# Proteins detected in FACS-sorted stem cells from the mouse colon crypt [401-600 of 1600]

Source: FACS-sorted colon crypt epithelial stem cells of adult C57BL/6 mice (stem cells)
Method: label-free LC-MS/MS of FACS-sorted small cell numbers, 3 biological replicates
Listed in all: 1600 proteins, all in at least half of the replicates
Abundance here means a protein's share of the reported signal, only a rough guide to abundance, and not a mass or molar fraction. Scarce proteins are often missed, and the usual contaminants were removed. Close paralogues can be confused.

Cytochrome b5 type B (Cyb5b) [Q9CQX2]	330 ppm
Small ribosomal subunit protein eS21 (Rps21) [Q9CQR2]	330 ppm
Adenylyl cyclase-associated protein 1 (Cap1) [P40124]	330 ppm
T-complex protein 1 subunit eta (Cct7) [P80313]	330 ppm
Heterogeneous nuclear ribonucleoprotein D0 (Hnrnpd) [Q60668]	330 ppm
Alcohol dehydrogenase 1 (Adh1) [P00329]	330 ppm
Matrin-3 (Matr3) [Q8K310]	330 ppm
Mitogen-activated protein kinase 3 (Mapk3) [Q63844]	330 ppm
Pyruvate dehydrogenase E1 component subunit alpha, somatic form, mitochondrial (Pdha1) [P35486]	330 ppm
Normal mucosa of esophagus-specific gene 1 protein (Nmes1) [Q810Q5]	330 ppm
Pyruvate dehydrogenase E1 component subunit beta, mitochondrial (Pdhb) [Q9D051]	330 ppm
Serine/arginine-rich splicing factor 2 (Srsf2) [Q62093]	330 ppm
Fructose-1,6-bisphosphatase isozyme 2 (Fbp2) [P70695]	330 ppm
NADH dehydrogenase [ubiquinone] 1 alpha subcomplex subunit 8 (Ndufa8) [Q9DCJ5]	320 ppm
Adenosine 5'-monophosphoramidase HINT1 (Hint1) [P70349]	320 ppm
2,4-dienoyl-CoA reductase [(3E)-enoyl-CoA-producing], mitochondrial (Decr1) [Q9CQ62]	320 ppm
RNA-binding protein 3 (Rbm3) [O89086]	320 ppm
Cadherin-1 (Cdh1) [P09803]	320 ppm
Proteasome subunit alpha type-2 (Psma2) [P49722]	320 ppm
RNA-binding protein Raly (Raly) [Q64012]	320 ppm
Protein transport protein Sec61 subunit beta (Sec61b) [Q9CQS8]	320 ppm
Carbonyl reductase [NADPH] 3 (Cbr3) [Q8K354]	320 ppm
Fructose-bisphosphate aldolase B (Aldob) [Q91Y97]	320 ppm
Small ribosomal subunit protein eS10 (Rps10) [P63325]	320 ppm
Cytosol aminopeptidase (Lap3) [Q9CPY7]	320 ppm
Dihydrolipoyllysine-residue succinyltransferase component of 2-oxoglutarate dehydrogenase complex, mitochondrial (Dlst) [Q9D2G2]	310 ppm
Propionyl-CoA carboxylase alpha chain, mitochondrial (Pcca) [Q91ZA3]	310 ppm
Lysine--tRNA ligase (Kars1) [Q99MN1]	310 ppm
Cytoplasmic aconitate hydratase (ACOC_MOUSE)	310 ppm
Leucine-rich PPR motif-containing protein, mitochondrial (Lrpprc) [Q6PB66]	310 ppm
S-formylglutathione hydrolase (Esd) [Q9R0P3]	310 ppm
6-phosphogluconolactonase (Pgls) [Q9CQ60]	310 ppm
Small ribosomal subunit protein eS17 (Rps17) [P63276]	310 ppm
NADH dehydrogenase [ubiquinone] iron-sulfur protein 3, mitochondrial (Ndufs3) [Q9DCT2]	310 ppm
Pyridoxal-dependent decarboxylase domain-containing protein 1 (Pdxdc1) [Q99K01]	310 ppm
Small ribosomal subunit protein eS12 (Rps12) [P63323]	310 ppm
Leucine-rich repeat-containing protein 59 (Lrrc59) [Q922Q8]	300 ppm
RNA-splicing ligase RtcB homolog (Rtcb) [Q99LF4]	300 ppm
Acidic leucine-rich nuclear phosphoprotein 32 family member A (Anp32a) [O35381]	300 ppm
Proteasome subunit beta type-6 (Psmb6) [Q60692]	300 ppm
Ubiquitin-like FUBI-ribosomal protein eS30 fusion protein (Fau) [P62862]	300 ppm
Cytochrome c oxidase subunit 7A2, mitochondrial (Cox7a2) [P48771]	300 ppm
Transformer-2 protein homolog beta (Tra2b) [P62996]	300 ppm
Large ribosomal subunit protein uL29 (Rpl35) [Q6ZWV7]	300 ppm
Eukaryotic translation initiation factor 3 subunit A (Eif3a) [P23116]	300 ppm
Chloride intracellular channel protein 1 (Clic1) [Q9Z1Q5]	300 ppm
Enoyl-[acyl-carrier-protein] reductase, mitochondrial (Mecr) [Q9DCS3]	300 ppm
Splicing factor 3A subunit 1 (Sf3a1) [Q8K4Z5]	290 ppm
Large ribosomal subunit protein uL13 (Rpl13a) [P19253]	290 ppm
SAP domain-containing ribonucleoprotein (Sarnp) [Q9D1J3]	290 ppm
Carnitine O-palmitoyltransferase 2, mitochondrial (Cpt2) [P52825]	290 ppm
OCIA domain-containing protein 2 (Ociad2) [Q9D8W7]	290 ppm
Small ribosomal subunit protein eS26 (Rps26) [P62855]	290 ppm
Aldo-keto reductase family 1 member B1 (Akr1b1) [P45376]	290 ppm
26S proteasome non-ATPase regulatory subunit 2 (Psmd2) [Q8VDM4]	290 ppm
D-beta-hydroxybutyrate dehydrogenase, mitochondrial (Bdh1) [Q80XN0]	290 ppm
Proliferating cell nuclear antigen (Pcna) [P17918]	280 ppm
Dihydrolipoyllysine-residue acetyltransferase component of pyruvate dehydrogenase complex, mitochondrial (Dlat) [Q8BMF4]	280 ppm
Alcohol dehydrogenase class-3 (Adh5) [P28474]	280 ppm
GTP:AMP phosphotransferase AK3, mitochondrial (Ak3) [Q9WTP7]	280 ppm
Parkinson disease protein 7 homolog (Park7) [Q99LX0]	280 ppm
Cystathionine gamma-lyase (Cth) [Q8VCN5]	280 ppm
NADH dehydrogenase [ubiquinone] 1 alpha subcomplex subunit 7 (Ndufa7) [Q9Z1P6]	280 ppm
Delta(14)-sterol reductase LBR (Lbr) [Q3U9G9]	280 ppm
Hepatoma-derived growth factor (Hdgf) [P51859]	280 ppm
Acyl-coenzyme A synthetase ACSM3, mitochondrial (Acsm3) [Q3UNX5]	280 ppm
Inosine-5'-monophosphate dehydrogenase 2 (Impdh2) [P24547]	270 ppm
Lon protease homolog, mitochondrial (Lonp1) [Q8CGK3]	270 ppm
Aldose reductase-related protein 2 (Akr1b8) [P45377]	270 ppm
Large ribosomal subunit protein eL30 (Rpl30) [P62889]	270 ppm
Eukaryotic translation initiation factor 1 (Eif1/Eif1b) [P48024]	270 ppm
Destrin (Dstn) [Q9R0P5]	270 ppm
Nuclear autoantigenic sperm protein (Nasp) [Q99MD9]	270 ppm
Gasdermin-C2 (Gsdmc2) [Q2KHK6]	270 ppm
Cytochrome c, somatic (Cycs) [P62897]	270 ppm
Delta-1-pyrroline-5-carboxylate synthase (Aldh18a1) [Q9Z110]	270 ppm
Probable ATP-dependent RNA helicase DDX17 (Ddx17) [Q501J6]	270 ppm
Serine/arginine repetitive matrix protein 2 (Srrm2) [Q8BTI8]	270 ppm
Plasminogen activator inhibitor 1 RNA-binding protein (PAIRB_MOUSE)	260 ppm
Small ribosomal subunit protein uS8 (Rps15a) [P62245]	260 ppm
Eukaryotic translation initiation factor 4H (Eif4h) [Q9WUK2]	260 ppm
ATPase inhibitor, mitochondrial (Atp5if1) [O35143]	260 ppm
Annexin A1 (Anxa1) [P10107]	260 ppm
Myb-binding protein 1A (Mybbp1a) [Q7TPV4]	260 ppm
Heat shock protein 105 kDa (Hsph1) [Q61699]	260 ppm
GrpE protein homolog 1, mitochondrial (Grpel1) [Q99LP6]	250 ppm
Eukaryotic initiation factor 4A-III (Eif4a3) [Q91VC3]	250 ppm
Ribosomal protein S6 kinase alpha-1 (Rps6ka1) [P18653]	250 ppm
14-3-3 protein gamma (Ywhag) [P61982]	250 ppm
Splicing factor 3B subunit 1 (Sf3b1) [Q99NB9]	250 ppm
Glutathione reductase, mitochondrial (Gsr) [P47791]	250 ppm
Coactosin-like protein (Cotl1) [Q9CQI6]	250 ppm
Myosin regulatory light chain 12B (Myl12b) [Q3THE2]	250 ppm
Small ribosomal subunit protein uS7 (Rps5) [P97461]	250 ppm
Proteasome subunit alpha type-5 (Psma5) [Q9Z2U1]	250 ppm
Ubiquitin-conjugating enzyme E2 N (Ube2n) [P61089]	250 ppm
3'(2'),5'-bisphosphate nucleotidase 1 (Bpnt1) [Q9Z0S1]	250 ppm
Large ribosomal subunit protein eL24 (Rpl24) [Q8BP67]	250 ppm
Cytochrome b-c1 complex subunit 8 (Uqcrq) [Q9CQ69]	240 ppm
Aspartate--tRNA ligase, cytoplasmic (Dars1) [Q922B2]	240 ppm
Succinyl-CoA:3-ketoacid coenzyme A transferase 1, mitochondrial (Oxct1) [Q9D0K2]	240 ppm
Trifunctional purine biosynthetic protein adenosine-3 (Gart) [Q64737]	240 ppm
Cytochrome b-c1 complex subunit 9 (Uqcr10) [Q8R1I1]	240 ppm
Non-specific lipid-transfer protein (NLTP_MOUSE)	240 ppm
DNA replication licensing factor MCM5 (Mcm5) [P49718]	240 ppm
3-ketoacyl-CoA thiolase A, peroxisomal (Acaa1a/Acaa1b) [Q921H8]	240 ppm
Small ribosomal subunit protein eS24 (Rps24) [P62849]	240 ppm
Programmed cell death 6-interacting protein (Pdcd6ip) [Q9WU78]	240 ppm
RuvB-like 2 (Ruvbl2) [Q9WTM5]	230 ppm
Large ribosomal subunit protein eL38 (Rpl38) [Q9JJI8]	230 ppm
Tryptophan--tRNA ligase, cytoplasmic (Wars1) [P32921]	230 ppm
DNA replication licensing factor MCM2 (Mcm2) [P97310]	230 ppm
Desmoglein-2 (Dsg2) [O55111]	230 ppm
Ras-related protein Rab-14 (Rab14) [Q91V41]	230 ppm
Proteasome subunit beta type-5 (Psmb5) [O55234]	230 ppm
UTP--glucose-1-phosphate uridylyltransferase (Ugp2) [Q91ZJ5]	230 ppm
RNA-binding protein 14 (Rbm14) [Q8C2Q3]	230 ppm
26S proteasome regulatory subunit 6B (Psmc4) [P54775]	230 ppm
Vesicle-associated membrane protein-associated protein A (Vapa) [Q9WV55]	230 ppm
Cell division control protein 42 homolog (Cdc42) [P60766]	230 ppm
Non-selective voltage-gated ion channel VDAC3 (Vdac3) [Q60931]	220 ppm
Thioredoxin reductase 1, cytoplasmic (Txnrd1) [Q9JMH6]	220 ppm
Serine/arginine-rich splicing factor 10 (Srsf10) [Q9R0U0]	220 ppm
Eukaryotic translation initiation factor 4 gamma 1 (Eif4g1) [Q6NZJ6]	220 ppm
RNA-binding protein FUS (Fus) [P56959]	220 ppm
Gelsolin (Gsn) [P13020]	220 ppm
Mucin-2 (Muc2) [Q80Z19]	220 ppm
Cingulin (Cgn) [P59242]	220 ppm
Large ribosomal subunit protein eL20 (Rpl18a) [P62717]	220 ppm
Dihydropyrimidinase-related protein 2 (Dpysl2) [O08553]	220 ppm
Actin-related protein 2/3 complex subunit 4 (Arpc4) [P59999]	220 ppm
N(G),N(G)-dimethylarginine dimethylaminohydrolase 1 (Ddah1) [Q9CWS0]	220 ppm
Eukaryotic translation initiation factor 2 subunit 3, X-linked (Eif2s3x) [Q9Z0N1]	220 ppm
Glucose-6-phosphate 1-dehydrogenase X (G6pdx) [Q00612]	220 ppm
NADH dehydrogenase [ubiquinone] 1 alpha subcomplex subunit 10, mitochondrial (Ndufa10) [Q99LC3]	210 ppm
Unconventional myosin-Ia (Myo1a) [O88329]	210 ppm
Protein unc-80 homolog (Unc80) [Q8BLN6]	210 ppm, seen in 2 of 3
Proteasome subunit alpha type-3 (Psma3) [O70435]	210 ppm
DNA replication licensing factor MCM6 (Mcm6) [P97311]	210 ppm
Macrophage migration inhibitory factor (Mif) [P34884]	210 ppm
B-cell receptor-associated protein 31 (Bcap31) [Q61335]	210 ppm
Microtubule-associated protein RP/EB family member 1 (Mapre1) [Q61166]	210 ppm
Twinfilin-1 (Twf1) [Q91YR1]	210 ppm
Eukaryotic translation initiation factor 3 subunit I (Eif3i) [Q9QZD9]	210 ppm
Eukaryotic translation initiation factor 3 subunit B (Eif3b) [Q8JZQ9]	210 ppm
Thioredoxin domain-containing protein 5 (Txndc5) [Q91W90]	210 ppm
26S proteasome regulatory subunit 7 (Psmc2) [P46471]	210 ppm
Kinesin-1 heavy chain (Kif5b) [Q61768]	210 ppm
Poly(rC)-binding protein 2 (Pcbp2) [Q61990]	210 ppm
Protein RCC2 (Rcc2) [Q8BK67]	210 ppm
Pre-mRNA-processing factor 19 (Prpf19) [Q99KP6]	210 ppm
NADH-cytochrome b5 reductase 3 (Cyb5r3) [Q9DCN2]	210 ppm
ATP-dependent 6-phosphofructokinase, liver type (Pfkl) [P12382]	200 ppm
5'(3')-deoxyribonucleotidase, cytosolic type (Nt5c) [Q9JM14]	200 ppm
Glutamine--fructose-6-phosphate aminotransferase [isomerizing] 1 (Gfpt1) [P47856]	200 ppm
Ribosomal L1 domain-containing protein 1 (Rsl1d1) [Q8BVY0]	200 ppm
Choline dehydrogenase, mitochondrial (Chdh) [Q8BJ64]	200 ppm
Ras-related protein Rab-7a (Rab7a) [P51150]	200 ppm
Phosphoenolpyruvate carboxykinase [GTP], mitochondrial (Pck2) [Q8BH04]	200 ppm
Nucleolar protein 56 (Nop56) [Q9D6Z1]	200 ppm
Far upstream element-binding protein 1 (Fubp1) [Q91WJ8]	200 ppm
Nuclear migration protein nudC (Nudc) [O35685]	200 ppm
High mobility group protein HMG-I/HMG-Y (Hmga1) [P17095]	200 ppm, seen in 2 of 3
SH3 domain-binding glutamic acid-rich-like protein 3 (Sh3bgrl3) [Q91VW3]	200 ppm
Glutamine amidotransferase-like class 1 domain-containing protein 3, mitochondrial (Gatd3) [Q9D172]	200 ppm
F-actin-capping protein subunit alpha-2 (Capza2) [P47754]	200 ppm
Peroxiredoxin-5, mitochondrial (Prdx5) [P99029]	200 ppm
Catalase (Cat) [P24270]	200 ppm
Pre-mRNA-processing-splicing factor 8 (Prpf8) [Q99PV0]	190 ppm
NADH dehydrogenase [ubiquinone] iron-sulfur protein 6, mitochondrial (Ndufs6) [P52503]	190 ppm
Aflatoxin B1 aldehyde reductase member 2 (Akr7a2) [Q8CG76]	190 ppm
Clustered mitochondria protein homolog (Cluh) [Q5SW19]	190 ppm
Leukotriene A-4 hydrolase (Lta4h) [P24527]	190 ppm
Beta-1,4 N-acetylgalactosaminyltransferase 2 (B4galnt2) [Q09199]	190 ppm
Large ribosomal subunit protein uL16 (Rpl10) [Q6ZWV3]	190 ppm
NADH dehydrogenase [ubiquinone] 1 beta subcomplex subunit 4 (Ndufb4) [Q9CQC7]	190 ppm
Ras-related protein Rab-6A (Rab6a/Rab6b) [P35279]	190 ppm
S-adenosylmethionine synthase isoform type-2 (Mat2a) [Q3THS6]	190 ppm
N-acylneuraminate cytidylyltransferase (Cmas) [Q99KK2]	190 ppm
Glycogen phosphorylase, brain form (Pygb) [Q8CI94]	190 ppm
NADH dehydrogenase [ubiquinone] 1 beta subcomplex subunit 10 (Ndufb10) [Q9DCS9]	190 ppm
Eukaryotic translation initiation factor 4B (Eif4b) [Q8BGD9]	190 ppm
Integrin beta-4 (Itgb4) [A2A863]	190 ppm
Glyoxalase domain-containing protein 4 (Glod4) [Q9CPV4]	190 ppm
Ig alpha chain C region (P01878)	190 ppm
Sarcoplasmic/endoplasmic reticulum calcium ATPase 3 (Atp2a3) [Q64518]	190 ppm
Serpin B6 (Serpinb6) [Q60854]	190 ppm
3-hydroxyisobutyryl-CoA hydrolase, mitochondrial (Hibch) [Q8QZS1]	190 ppm
GDP-L-fucose synthase (Gfus) [P23591]	180 ppm
Pyrroline-5-carboxylate reductase 3 (Pycr3) [Q9DCC4]	180 ppm
UDP-glucose 4-epimerase (Gale) [Q8R059]	180 ppm
Proteasome subunit beta type-4 (Psmb4) [P99026]	180 ppm
116 kDa U5 small nuclear ribonucleoprotein component (Eftud2) [O08810]	180 ppm
Aminoacyl tRNA synthase complex-interacting multifunctional protein 1 (Aimp1) [P31230]	180 ppm
NADH dehydrogenase [ubiquinone] 1 alpha subcomplex subunit 2 (Ndufa2) [Q9CQ75]	180 ppm
Unconventional myosin-Id (Myo1d) [Q5SYD0]	180 ppm
Tropomodulin-3 (Tmod3) [Q9JHJ0]	180 ppm
Eukaryotic translation initiation factor 3 subunit G (Eif3g) [Q9Z1D1]	180 ppm
U1 small nuclear ribonucleoprotein 70 kDa (Snrnp70) [Q62376]	180 ppm
ATP-dependent RNA helicase DDX1 (Ddx1) [Q91VR5]	180 ppm